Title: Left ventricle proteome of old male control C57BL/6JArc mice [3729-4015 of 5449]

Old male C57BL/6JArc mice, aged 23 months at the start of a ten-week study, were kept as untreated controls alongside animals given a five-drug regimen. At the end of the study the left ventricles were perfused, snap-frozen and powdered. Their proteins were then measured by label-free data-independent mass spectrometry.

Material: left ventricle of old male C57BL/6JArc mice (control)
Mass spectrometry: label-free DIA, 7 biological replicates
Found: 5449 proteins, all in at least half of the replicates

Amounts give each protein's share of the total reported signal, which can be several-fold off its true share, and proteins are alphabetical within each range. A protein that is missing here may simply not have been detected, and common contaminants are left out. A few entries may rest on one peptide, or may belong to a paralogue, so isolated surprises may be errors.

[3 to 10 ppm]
Aaas (Aladin)
Abcc4 (ATP-binding cassette sub-family C member 4)
Abhd6 (Monoacylglycerol lipase ABHD6)
Abi1 (Abl interactor 1)
Acap2 (Arf-GAP with coiled-coil, ANK repeat and PH domain-containing protein 2)
Acp2 (Lysosomal acid phosphatase)
Agpat5 (1-acyl-sn-glycerol-3-phosphate acyltransferase epsilon)
Alox12 (Polyunsaturated fatty acid lipoxygenase ALOX12)
Alox5 (Polyunsaturated fatty acid 5-lipoxygenase)
Ankfy1 (Rabankyrin-5)
Arg1 (Arginase-1)
Arhgap17 (Rho GTPase-activating protein 17)
Arhgap35 (Rho GTPase-activating protein 35)
Arhgef2 (Rho guanine nucleotide exchange factor 2)
Armc6 (Armadillo repeat-containing protein 6)
Art4 (Ecto-ADP-ribosyltransferase 4)
Asap3 (Arf-GAP with SH3 domain, ANK repeat and PH domain-containing protein 3)
Atg3 (Ubiquitin-like-conjugating enzyme ATG3)
Atg9a (Autophagy-related protein 9A)
Atp6v0c (V-type proton ATPase 16 kDa proteolipid subunit c)
Atp6v1h (V-type proton ATPase subunit H)
B4gat1 (Beta-1,4-glucuronyltransferase 1)
Bag5 (BAG family molecular chaperone regulator 5)
Bax (Apoptosis regulator BAX)
Birc6 (Dual E2 ubiquitin-conjugating enzyme/E3 ubiquitin-protein ligase BIRC6)
Borcs5 (BLOC-1-related complex subunit 5)
C1qc (Complement C1q subcomponent subunit C)
C9 (Complement component C9)
Ca8 (Carbonic anhydrase-related protein)
Cask (Peripheral plasma membrane protein CASK)
Casp6 (Caspase-6)
Cdc16 (Cell division cycle protein 16 homolog)
Cdc37l1 (Hsp90 co-chaperone Cdc37-like 1)
Cdc5l (Cell division cycle 5-like protein)
Cdhr2 (Cadherin-related family member 2)
Cdkn1b (Cyclin-dependent kinase inhibitor 1B)
Chid1 (Chitinase domain-containing protein 1)
Chmp6 (Charged multivesicular body protein 6)
Ciao2b (Cytosolic iron-sulfur assembly component 2B)
Clec3b (Tetranectin)
Cnih4 (Protein cornichon homolog 4)
Cnot1 (CCR4-NOT transcription complex subunit 1)
Cnot10 (CCR4-NOT transcription complex subunit 10)
Cnot4 (CCR4-NOT transcription complex subunit 4)
Coa5 (Cytochrome c oxidase assembly factor 5)
Cog7 (Conserved oligomeric Golgi complex subunit 7)
Colgalt1 (Procollagen galactosyltransferase 1)
Commd5 (COMM domain-containing protein 5)
Commd9 (COMM domain-containing protein 9)
Corin (Atrial natriuretic peptide-converting enzyme)
Cox19 (Cytochrome c oxidase assembly protein COX19)
Cpm (Carboxypeptidase M)
Creb1 (Cyclic AMP-responsive element-binding protein 1)
Csdc2 (Cold shock domain-containing protein C2)
Csnk2a2 (Casein kinase II subunit alpha')
Cstf2 (Cleavage stimulation factor subunit 2)
Ctdnep1 (CTD nuclear envelope phosphatase 1)
Cyp20a1 (Cytochrome P450 20A1)
Cyp26a1 (Cytochrome P450 26A1)
Dab2 (Disabled homolog 2)
Ddo (D-aspartate oxidase)
Ddrgk1 (DDRGK domain-containing protein 1)
Dhrs13 (Dehydrogenase/reductase SDR family member 13)
Dhx29 (ATP-dependent RNA helicase DHX29)
Dnaaf5 (Dynein axonemal assembly factor 5)
Dnajb5 (DnaJ homolog subfamily B member 5)
Dock9 (Dedicator of cytokinesis protein 9)
Dph5 (Diphthine methyl ester synthase)
Dpp8 (Dipeptidyl peptidase 8)
Dpysl4 (Dihydropyrimidinase-related protein 4)
Dtd2 (D-aminoacyl-tRNA deacylase 2)
Eefsec (Selenocysteine-specific elongation factor)
Elp5 (Elongator complex protein 5)
Engase (Cytosolic endo-beta-N-acetylglucosaminidase)
Ephb4 (Ephrin type-B receptor 4)
Ergic1 (Endoplasmic reticulum-Golgi intermediate compartment protein 1)
Erlin1 (Erlin-1)
Ermp1 (Endoplasmic reticulum metallopeptidase 1)
Ero1a (ERO1-like protein alpha)
Espn (Espin)
Exoc1 (Exocyst complex component 1)
Exoc5 (Exocyst complex component 5)
Exoc7 (Exocyst complex component 7)
Fads3 (Fatty acid desaturase 3)
Fam174b (Membrane protein FAM174B)
Fbxl22 (F-box and leucine-rich protein 22)
Fkbp9 (Peptidyl-prolyl cis-trans isomerase FKBP9)
Fmod (Fibromodulin)
Fyttd1 (UAP56-interacting factor)
Gabarapl2 (Gamma-aminobutyric acid receptor-associated protein-like 2)
Gde1 (Glycerophosphodiester phosphodiesterase 1)
Gmds (GDP-mannose 4,6 dehydratase)
Gnb4 (Guanine nucleotide-binding protein subunit beta-4)
Gnmt (Glycine N-methyltransferase)
Gns (N-acetylglucosamine-6-sulfatase)
Gosr1 (Golgi SNAP receptor complex member 1)
Gpx8 (Probable glutathione peroxidase 8)
Grcc10 (Protein C10)
Gripap1 (GRIP1-associated protein 1)
Grk2 (Beta-adrenergic receptor kinase 1)
Gsdmd (Gasdermin-D)
H2-Ab1 (H-2 class II histocompatibility antigen, A beta chain)
Hdgfl2 (Hepatoma-derived growth factor-related protein 2)
Hemk2 (Methyltransferase HEMK2)
Hnrnpll (Heterogeneous nuclear ribonucleoprotein L-like)
Idi1 (Isopentenyl-diphosphate Delta-isomerase 1)
Ifit3 (Interferon-induced protein with tetratricopeptide repeats 3)
Ikbkg (NF-kappa-B essential modulator)
Ipo11 (Importin-11)
Itgb1bp2 (Integrin beta-1-binding protein 2)
Itgb5 (Integrin beta-5)
Josd2 (Josephin-2)
Kcnq1 (Potassium voltage-gated channel subfamily KQT member 1)
Kdelr1 (ER lumen protein-retaining receptor 1)
Kif1b (Kinesin-like protein KIF1B)
Klc4 (Kinesin light chain 4)
Klhl22 (Kelch-like protein 22)
Lemd3 (Inner nuclear membrane protein Man1)
Lgals3 (Galectin-3)
Lima1 (LIM domain and actin-binding protein 1)
Lipa (Lysosomal acid lipase/cholesteryl ester hydrolase)
Lman2l (VIP36-like protein)
Lmf2 (Lipase maturation factor 2)
Lmod3 (Leiomodin-3)
Lpin1 (Phosphatidate phosphatase LPIN1)
Lrrc8a (Volume-regulated anion channel subunit LRRC8A)
Lsm2 (U6 snRNA-associated Sm-like protein LSm2)
Lyve1 (Lymphatic vessel endothelial hyaluronic acid receptor 1)
Map6 (Microtubule-associated protein 6)
Map7 (Ensconsin)
Mapk8ip3 (C-Jun-amino-terminal kinase-interacting protein 3)
Mbl1 (Mannose-binding protein A)
Mblac2 (Acyl-coenzyme A thioesterase MBLAC2)
Mboat7 (Membrane-bound acylglycerophosphatidylinositol O-acyltransferase MBOAT7)
Mfsd10 (Major facilitator superfamily domain-containing protein 10)
Mia2 (Melanoma inhibitory activity protein 2)
Mical3 ([F-actin]-monooxygenase MICAL3)
Mindy2 (Ubiquitin carboxyl-terminal hydrolase MINDY-2)
Mknk1 (MAP kinase-interacting serine/threonine-protein kinase 1)
Mlkl (Mixed lineage kinase domain-like protein)
Mrpl51 (Large ribosomal subunit protein mL51)
Mtus2 (Microtubule-associated tumor suppressor candidate 2 homolog)
Mydgf (Myeloid-derived growth factor)
Nasp (Nuclear autoantigenic sperm protein)
Nek3 (Serine/threonine-protein kinase Nek3)
Nherf1 (Na(+)/H(+) exchange regulatory cofactor NHE-RF1)
Nipsnap3b (Protein NipSnap homolog 3B)
Npc1 (NPC intracellular cholesterol transporter 1)
Nsdhl (Sterol-4-alpha-carboxylate 3-dehydrogenase, decarboxylating)
Nsun2 (RNA cytosine C(5)-methyltransferase NSUN2)
Nt5e (5'-nucleotidase)
Nudt21 (Cleavage and polyadenylation specificity factor subunit 5)
Nup133 (Nuclear pore complex protein Nup133)
Oard1 (ADP-ribose glycohydrolase OARD1)
Ogfr (Opioid growth factor receptor)
Ormdl3 (ORM1-like protein 3)
Osbpl11 (Oxysterol-binding protein-related protein 11)
P01630 (Ig kappa chain V-II region 7S34.1)
P01638 (Ig kappa chain V-V region L6)
P04940 (Ig kappa chain V-VI region NQ2-17.4.1)
P4ha2 (Prolyl 4-hydroxylase subunit alpha-2)
Pard3 (Partitioning defective 3 homolog)
Parp3 (Protein mono-ADP-ribosyltransferase PARP3)
Parp4 (Protein mono-ADP-ribosyltransferase PARP4)
Pbdc1 (Protein PBDC1)
Pcm1 (Pericentriolar material 1 protein)
Pde4a (3',5'-cyclic-AMP phosphodiesterase 4A)
Pds5b (Sister chromatid cohesion protein PDS5 homolog B)
Pgpep1 (Pyroglutamyl-peptidase 1)
Pigt (GPI-anchor transamidase component PIGT)
Pitpnc1 (Cytoplasmic phosphatidylinositol transfer protein 1)
Pkia (cAMP-dependent protein kinase inhibitor alpha)
Plcb3 (1-phosphatidylinositol 4,5-bisphosphate phosphodiesterase beta-3)
Plekhf1 (Pleckstrin homology domain-containing family F member 1)
Plpp1 (Phospholipid phosphatase 1)
Plscr3 (Phospholipid scramblase 3)
Pltp (Phospholipid transfer protein)
Plxnd1 (Plexin-D1)
Pofut1 (GDP-fucose protein O-fucosyltransferase 1)
Polr2a (DNA-directed RNA polymerase II subunit RPB1)
Polr2c (DNA-directed RNA polymerase II subunit RPB3)
Polr2h (DNA-directed RNA polymerases I, II, and III subunit RPABC3)
Ppic (Peptidyl-prolyl cis-trans isomerase C)
Pqbp1 (Polyglutamine-binding protein 1)
Prkcd (Protein kinase C delta type)
Prkcq (Protein kinase C theta type)
Prpf4 (U4/U6 small nuclear ribonucleoprotein Prp4)
Psip1 (PC4 and SFRS1-interacting protein)
Psph (Phosphoserine phosphatase)
Ptbp2 (Polypyrimidine tract-binding protein 2)
Ptp4a1 (Protein tyrosine phosphatase type IVA 1)
Ptpn23 (Tyrosine-protein phosphatase non-receptor type 23)
Pus1 (Pseudouridylate synthase 1 homolog)
Q8BN57 (Protein C3orf33 homolog)
Rab3gap1 (Rab3 GTPase-activating protein catalytic subunit)
Rab4a (Ras-related protein Rab-4A)
Rabac1 (Prenylated Rab acceptor protein 1)
Rae1 (mRNA export factor)
Raf1 (RAF proto-oncogene serine/threonine-protein kinase)
Ranbp3 (Ran-binding protein 3)
Rbms2 (RNA-binding motif, single-stranded-interacting protein 2)
Rdh11 (Retinol dehydrogenase 11)
Reep6 (Receptor expression-enhancing protein 6)
Retreg3 (Reticulophagy regulator 3)
Rgl2 (Ral guanine nucleotide dissociation stimulator-like 2)
Ripor1 (Rho family-interacting cell polarization regulator 1)
Rnaset2a/Rnaset2b (Ribonuclease T2-A)
Rnps1 (RNA-binding protein with serine-rich domain 1)
Rock1 (Rho-associated protein kinase 1)
Rpia (Ribose-5-phosphate isomerase)
Rpl37 (Large ribosomal subunit protein eL37)
Rragd (Ras-related GTP-binding protein D)
Rwdd1 (RWD domain-containing protein 1)
S1pr1 (Sphingosine 1-phosphate receptor 1)
Sacs (Sacsin)
Samd4a (Protein Smaug homolog 1)
Sbk1 (Serine/threonine-protein kinase SBK1)
Scamp2 (Secretory carrier-associated membrane protein 2)
Scfd2 (Sec1 family domain-containing protein 2)
Scly (Selenocysteine lyase)
Sec62 (Translocation protein SEC62)
Selenof (Selenoprotein F)
Septin5 (Septin-5)
Serpina10 (Protein Z-dependent protease inhibitor)
Serpina3f (Serine protease inhibitor A3F)
Serpinf1 (Pigment epithelium-derived factor)
Setd7 (Histone-lysine N-methyltransferase SETD7)
Shc1 (SHC-transforming protein 1)
Shq1 (Protein SHQ1 homolog)
Slc22a3 (Solute carrier family 22 member 3)
Slc2a1 (Solute carrier family 2, facilitated glucose transporter member 1)
Slc4a4 (Electrogenic sodium bicarbonate cotransporter 1)
Smad2 (Mothers against decapentaplegic homolog 2)
Smug1 (Single-strand selective monofunctional uracil DNA glycosylase)
Smyd5 (Protein-lysine N-trimethyltransferase SMYD5)
Snx17 (Sorting nexin-17)
Sphk2 (Sphingosine kinase 2)
Srxn1 (Sulfiredoxin-1)
St3gal5 (Lactosylceramide alpha-2,3-sialyltransferase)
Stam2 (Signal transducing adapter molecule 2)
Stard10 (START domain-containing protein 10)
Stat5a (Signal transducer and activator of transcription 5A)
Stat6 (Signal transducer and transcription activator 6)
Stau1 (Double-stranded RNA-binding protein Staufen homolog 1)
Stim1 (Stromal interaction molecule 1)
Stk11 (Serine/threonine-protein kinase STK11)
Stk38l (Serine/threonine-protein kinase 38-like)
Stradb (STE20-related kinase adapter protein beta)
Strip2 (Striatin-interacting proteins 2)
Syap1 (Synapse-associated protein 1)
Syt1 (Synaptotagmin-1)
Tap2 (Antigen peptide transporter 2)
Tarbp2 (RISC-loading complex subunit TARBP2)
Tbc1d15 (TBC1 domain family member 15)
Tbc1d24 (TBC1 domain family member 24)
Tbl2 (Transducin beta-like protein 2)
Tdrp (Testis development-related protein)
Tex264 (Testis-expressed protein 264 homolog)
Tfb2m (Dimethyladenosine transferase 2, mitochondrial)
Tgtp2/Tgtp1 (T-cell-specific guanine nucleotide triphosphate-binding protein 2)
Thyn1 (Thymocyte nuclear protein 1)
Tmcc3 (Transmembrane and coiled-coil domain protein 3)
Tmem161b (Transmembrane protein 161B)
Tmem63a (Mechanosensitive cation channel TMEM63A)
Tmtc3 (Protein O-mannosyl-transferase TMTC3)
Tmub1 (Transmembrane and ubiquitin-like domain-containing protein 1)
Tom1l1 (TOM1-like protein 1)
Top1mt (DNA topoisomerase I, mitochondrial)
Trappc12 (Trafficking protein particle complex subunit 12)
Trim32 (E3 ubiquitin-protein ligase TRIM32)
Trim7 (E3 ubiquitin-protein ligase TRIM7)
Triobp (TRIO and F-actin-binding protein)
Trmt1 (tRNA (guanine(26)-N(2))-dimethyltransferase)
Trmt5 (tRNA (guanine(37)-N(1))-methyltransferase)
Ttk (Dual specificity protein kinase TTK)
Tubg1 (Tubulin gamma-1 chain)
Twsg1 (Twisted gastrulation protein homolog 1)
Txnl4a (Thioredoxin-like protein 4A)
Ube2g2 (Ubiquitin-conjugating enzyme E2 G2)
Ubl3 (Ubiquitin-like protein 3)
Ufsp1 (Ufm1-specific protease 1)
Upp1 (Uridine phosphorylase 1)
Urm1 (Ubiquitin-related modifier 1)
Usp19 (Ubiquitin carboxyl-terminal hydrolase 19)
Vps33a (Vacuolar protein sorting-associated protein 33A)
Wasl (Actin nucleation-promoting factor WASL)
Znf512 (Zinc finger protein 512)